**Canis lupus Lymphatic vessel endothelial hyaluronan receptor 1 (LYVE1)**

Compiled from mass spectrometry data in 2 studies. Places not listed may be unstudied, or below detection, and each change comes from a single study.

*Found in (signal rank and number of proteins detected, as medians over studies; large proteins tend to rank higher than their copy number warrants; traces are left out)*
cerebrospinal fluid; rank 460 of 1000 (1 study)
endothelial colony-forming cells; rank 4900 of 7200 (1 study)

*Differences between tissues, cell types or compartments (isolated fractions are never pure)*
pooled cerebrospinal fluid from dogs; SEC fraction 3 (EV-enriched) vs intact CSF: 12x lower (n=3)